Title: NADPH-dependent 7-cyano-7-deazaguanine reductase (queF), Bacteroides thetaiotaomicron

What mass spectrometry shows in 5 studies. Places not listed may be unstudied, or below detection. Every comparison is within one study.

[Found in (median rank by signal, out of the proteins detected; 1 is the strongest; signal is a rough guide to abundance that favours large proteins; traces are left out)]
- cultured cells: no. 700 of 1900 (4 studies, 500 to 930)
- cultured cells (Bacteroides thetaiotaomicron with Agathobacter rectalis): no. 710 of 2000 (1 study)

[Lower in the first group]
- BT1221 (G6PDH) deletion vs wild type, in whole cells of Bacteroides thetaiotaomicron VPI-5482: 1.5-fold (n=6)
- rokA (glucokinase) deletion vs wild type, in whole cells of Bacteroides thetaiotaomicron VPI-5482: 2-fold (n=5)
- rokA deletion in ppGpp0 background vs ppGpp0 alone, in whole cells of Bacteroides thetaiotaomicron VPI-5482: 2.1-fold (n=6)

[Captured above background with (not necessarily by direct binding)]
- B12-ABP probe vs unlabeled vitamin B12, both clicked with biotin-azide, in streptavidin enrichment from Bacteroides thetaiotaomicron cells grown in minimal medium: 2.1-fold (n=4)